## Mus musculus Dhfr, Dihydrofolate reductase (entries 1 to 171 of 343)

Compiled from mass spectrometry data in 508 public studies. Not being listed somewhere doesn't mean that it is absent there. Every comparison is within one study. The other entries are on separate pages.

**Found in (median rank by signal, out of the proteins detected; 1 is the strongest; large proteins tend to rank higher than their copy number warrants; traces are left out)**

  pancreatic cancer organoids: #330 of 5100 (1 study)
  activated splenocytes: #330 of 5000 (1 study)
  Hepa 1-6 cells: #450 of 6100 (2 studies, 440 to 460)
  pluripotent stem cells: #580 of 7000 (1 study)
  hematopoietic progenitor cells: #580 of 6600 (1 study)
  IMG microglial cells: #630 of 7700 (2 studies, 520 to 740)
  MH22a cells: #600 of 6300 (1 study)
  spermatocytes: #660 of 7000 (1 study)
  kidney tubules: #640 of 6100 (2 studies, 600 to 680)
  N9 microglia: #660 of 6300 (1 study)
  lymph node T cells: #700 of 7000 (1 study)
  C2C12 cells: #660 of 6100 (2 studies, 310 to 1000)
  embryo: #640 of 5400 (2 studies, 530 to 750)
  MEF cells: #620 of 5100 (1 study)
  CD8+ T cells: #730 of 6500 (14 studies, middle half 540 to 1500)
  pre-B cells: #500 of 3000 (2 studies, 420 to 580)
  GT1-7 cells: #560 of 3700 (1 study)
  γδT17 cells: #730 of 6100 (1 study)
  fetal liver HSPCs: #580 of 3800 (1 study)
  granulosa cells: #540 of 3200 (1 study)
  retinal progenitor cells: #660 of 4700 (1 study)
  bone marrow pro/pre-B cells: #620 of 4200 (1 study)
  NSC-34 cells: #770 of 6300 (1 study)
  Pfa1 cells: #620 of 4100 (1 study)
  neural stem cells: #640 of 4000 (3 studies, 260 to 1500)
  neocortex: #720 of 5100 (1 study)
  thymus: #890 of 7800 (3 studies, 420 to 1200)
  embryonic cerebral cortex: #810 of 6200 (2 studies, 540 to 1100)
  cancer-associated fibroblasts: #780 of 5500 (1 study)
  activated T cells: #510 of 2300 (1 study)
  blood progenitor cells: #970 of 8300 (1 study)
  head: #810 of 5800 (1 study)
  Hoxb8 progenitor cells: #740 of 4800 (1 study)
  late 1-cell embryo: #790 of 5200 (2 studies, 690 to 880)
  forearm bone: #880 of 6400 (1 study)
  primary myoblasts: #850 of 6000 (1 study)
  BV-2 cells: #860 of 6000 (5 studies, 680 to 1800)
  small cell lung cancer cells: #860 of 5700 (1 study)
  cytotoxic T cells: #930 of 6600 (5 studies, 820 to 1400)
  germinal vesicle oocytes: #710 of 3800 (2 studies)
  pelvis: #920 of 6100 (1 study)
  spermatogonia: #920 of 5900 (2 studies, 880 to 950)
  liver: #810 of 4500 (93 studies, middle half 680 to 980)
  visceral adipose tissue: #1100 of 8700 (1 study)
  somites: #1100 of 7500 (1 study)
  MII oocytes: #740 of 3800 (4 studies, 380 to 880)
  neural progenitor cells: #830 of 4600 (2 studies, 480 to 1200)
  B16 cells: #930 of 5600 (1 study)
  RAW264.7 cells: #870 of 4900 (5 studies, 690 to 1800)
  anterior presomitic mesoderm: #1100 of 7500 (1 study)
  renal proximal tubule cells: #570 of 2000 (1 study)
  subcutaneous adipose tissue: #1200 of 8700 (1 study)
  primary hepatocytes: #890 of 4900 (2 studies, 740 to 1000)
  neuroblastoma tumor: #1200 of 8200 (2 studies, 620 to 1700)
  E0771 cells: #990 of 6000 (1 study)
  late 2-cell embryo: #920 of 5200 (2 studies, 840 to 1000)
  leukemia stem cells: #1000 of 6100 (2 studies, 960 to 1000)
  kidney: #920 of 5100 (27 studies, middle half 810 to 1100)
  BMA3.1A7 cells: #970 of 5500 (1 study)
  embryonic stem cells: #910 of 4900 (26 studies, middle half 660 to 1100)
  T cells: #1000 of 6100 (3 studies, 630 to 1400)
  J774A.1 cells: #1000 of 5900 (1 study)
  gastruloids: #930 of 5000 (1 study)
  MutuDC cells: #1100 of 6400 (1 study)
  LM3 cells: #1000 of 5800 (1 study)
  cardiac outflow tract: #1100 of 6200 (1 study)
  LLC cells: #1000 of 5500 (1 study)
  Ba/F3 cells: #960 of 4900 (3 studies, 790 to 2000)
  posterior presomitic mesoderm: #1200 of 7400 (1 study)
  femur: #1100 of 6200 (1 study)
  Hoxb8-derived neutrophils: #900 of 3900 (1 study)
  large intestine: #1200 of 7300 (1 study)
  bone marrow neutrophils: #910 of 4000 (3 studies, 750 to 1500)
  CGR8 cells: #1100 of 6000 (1 study)
  C2C12 myotubes: #900 of 3800 (3 studies, 900 to 4600)
  T-cell blasts: #950 of 4100 (1 study)
  C2C12 myoblasts: #620 of 1700 (1 study)
  bone marrow: #1200 of 6200 (3 studies, 570 to 1500)
  Th17 cells: #1000 of 4600 (2 studies, 790 to 1200)
  pancreatic cancer cells: #1300 of 7100 (1 study)
  pancreatic epithelial cells: #1100 of 5400 (1 study)
  cortical cultures (Mus musculus with Human alphaherpesvirus 1): #970 of 4100 (1 study)
  lung neutrophils: #960 of 4000 (2 studies, 870 to 1000)
  RAW264.7 cells (Mus musculus with Streptococcus suis): #810 of 2800 (1 study)
  thoracic aorta: #1400 of 7900 (1 study)
  CLU177 cells: #990 of 4100 (1 study)
  Neuro-2a cells: #1100 of 5200 (4 studies, 370 to 2100)
  CD4+ T cells: #1300 of 7100 (7 studies, 530 to 3000)
  morula: #900 of 3300 (3 studies, 780 to 1100)
  preMegE bone marrow progenitors: #1000 of 4200 (1 study)
  MPC3 cells: #800 of 2500 (1 study)
  immortalized macrophages: #1100 of 4900 (1 study)
  kidney cortex: #650 of 1700 (1 study)
  blastocyst: #1000 of 4300 (4 studies, 540 to 1400)
  Hoxb8-FL cells: #820 of 2600 (1 study)
  AML12 cells: #1000 of 4100 (3 studies, 420 to 1100)
  embryonic fibroblasts: #1200 of 5300 (24 studies, middle half 880 to 1800)
  oocytes and preimplantation embryos: #840 of 2600 (1 study)
  lung tumor-derived cells: #700 of 1800 (1 study)
  mammary tumor cells: #880 of 2800 (2 studies, 820 to 930)
  LSK hematopoietic stem and progenitor cells: #650 of 1500 (1 study)
  preCFU-E bone marrow progenitors: #1100 of 4400 (1 study)
  oocytes: #1000 of 3600 (5 studies, 970 to 1800)
  Hoxb8-derived macrophages: #1200 of 5100 (2 studies, 1000 to 1500)
  B16-F10 cells: #1500 of 7400 (1 study)
  NIH-3T3 cells: #1200 of 4600 (8 studies, middle half 840 to 1400)
  jejunum: #1300 of 5400 (3 studies, 1300 to 2400)
  spleen: #1400 of 6600 (11 studies, middle half 1000 to 1700)
  tenocytes: #1400 of 6200 (1 study)
  macrophages: #1300 of 5500 (2 studies, 720 to 1900)
  round spermatids: #1400 of 6100 (2 studies, 1100 to 1700)
  cortical cultures: #1200 of 4200 (1 study)
  immortalized bone marrow-derived macrophages: #1200 of 4400 (5 studies, 820 to 2100)
  intestinal organoids: #1200 of 4600 (3 studies, 720 to 1400)
  lineage-negative bone marrow cells: #1200 of 4000 (1 study)
  metaphase II oocytes: #750 of 1600 (1 study)
  mIMCD-3 cells: #1300 of 5100 (2 studies, 950 to 1700)
  bone marrow-derived macrophages: #1400 of 5600 (10 studies, middle half 1200 to 1800)
  natural killer cells: #1300 of 4600 (2 studies, 440 to 2100)
  tail tendon: #920 of 2300 (1 study)
  MIN6 cells: #1700 of 8300 (1 study)
  embryo head: #1700 of 7400 (1 study)
  lung adenocarcinoma cells: #1400 of 5500 (1 study)
  calvaria: #1300 of 4600 (1 study)
  bone marrow stromal cells: #560 of 800 (1 study)
  paw skin: #1700 of 6900 (2 studies, 1600 to 1700)
  full-grown oocytes: #1200 of 3800 (2 studies, 880 to 1600)
  bEnd.3 cells: #1500 of 5300 (2 studies, 900 to 2000)
  8-cell embryo: #990 of 2400 (3 studies, 840 to 1100)
  blood plasma: #990 of 2400 (1 study)
  preosteoclasts: #1500 of 5600 (1 study)
  cortical projection neurons: #770 of 1400 (1 study)
  muscle satellite cells: #1100 of 2700 (1 study)
  spinal cord macrophages: #1900 of 8400 (1 study)
  NCU10K cells: #1200 of 3600 (1 study)
  blood myeloid cells: #1600 of 6000 (1 study)
  4-cell embryo: #940 of 2000 (3 studies, 770 to 1300)
  cortical astrocytes: #1700 of 6500 (1 study)
  peritoneal mast cells: #1400 of 4700 (1 study)
  ovary: #1800 of 6900 (2 studies, 860 to 2700)
  reticulocytes: #960 of 2000 (1 study)
  mast cells: #1700 of 6600 (1 study)
  spinal cord neural stem cells: #1600 of 5400 (1 study)
  urine: #960 of 2000 (1 study)
  osteoclasts: #1300 of 3400 (1 study)
  testis: #1800 of 6600 (6 studies, 1300 to 2400)
  muscle: #1300 of 3500 (1 study)
  glomerulus: #1600 of 5100 (4 studies, 680 to 3900)
  iKras PDAC cells: #1600 of 5100 (1 study)
  nucleus pulposus: #1500 of 4300 (1 study)
  2-cell embryo: #970 of 1800 (2 studies, 820 to 1100)
  1-cell embryo: #1000 of 2000 (2 studies, 720 to 1300)
  bone marrow monocytes: #1500 of 4100 (1 study)
  3T3-L1 adipocytes: #1200 of 3000 (1 study)
  Th2 cells: #2000 of 7200 (2 studies, 1600 to 2300)
  stomach: #2100 of 7700 (3 studies, 1800 to 3200)
  small intestine: #1900 of 6000 (2 studies, 1600 to 2100)
  back skin: #1500 of 3600 (1 study)
  colon crypt stem cells: #980 of 1600 (1 study)
  intestine: #2200 of 7600 (3 studies, 1800 to 2200)
  astrocytes: #2000 of 6800 (2 studies, 840 to 3200)
  fibroblasts: #2000 of 6400 (2 studies, 1100 to 2900)
  Pfa1 embryonic fibroblasts: #1100 of 1900 (1 study)
  KPK cells: #1500 of 3700 (1 study)
  muscle stem cells: #2000 of 5900 (2 studies, 1100 to 2800)
  induced regulatory T cells: #1600 of 3800 (1 study)
  sciatic nerve: #2100 of 6700 (4 studies, 1900 to 2900)
  ML-1 cells: #2200 of 7000 (1 study)
  lens: #1500 of 3200 (1 study)
  skin fibroblasts: #2000 of 5400 (1 study)
  activated B cells: #2400 of 7800 (2 studies, 1600 to 3200)